## ZEAMMB73_Zm00001d039042 (14-3-3-like protein GF14 nu) in Zea mays

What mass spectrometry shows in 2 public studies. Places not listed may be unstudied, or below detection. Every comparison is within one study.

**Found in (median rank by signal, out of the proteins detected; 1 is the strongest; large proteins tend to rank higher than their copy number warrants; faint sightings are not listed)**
- root | no. 630 of 2200 (1 study)
- embryo | no. 590 of 1700 (1 study)

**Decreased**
- callus induced from immature embryo (one month) vs immature embryo — callus induced in culture from immature zygotic embryos of maize Tuxpeño VS-535 vs immature zygotic embryos of maize Tuxpeño VS-535 — 2.2-fold (n=3)